# BPHL – Biphenyl hydrolase like, Equus caballus

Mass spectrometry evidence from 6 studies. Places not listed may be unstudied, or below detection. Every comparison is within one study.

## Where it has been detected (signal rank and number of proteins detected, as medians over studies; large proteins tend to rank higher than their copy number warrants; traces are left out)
left ventricle  rank 360 of 3600 (2 studies, 280 to 440)
right ventricle  rank 470 of 4600 (1 study)
right atrium  rank 540 of 3900 (2 studies, 400 to 670)
left atrium  rank 490 of 3100 (3 studies, 430 to 540)
endometrium  rank 820 of 2000 (1 study)
superficial digital flexor tendon  rank 1300 of 4600 (1 study)
common digital extensor tendon  rank 1200 of 3800 (1 study)
deep digital flexor tendon  rank 1400 of 3900 (1 study)
articular cartilage  rank 2000 of 3000 (1 study)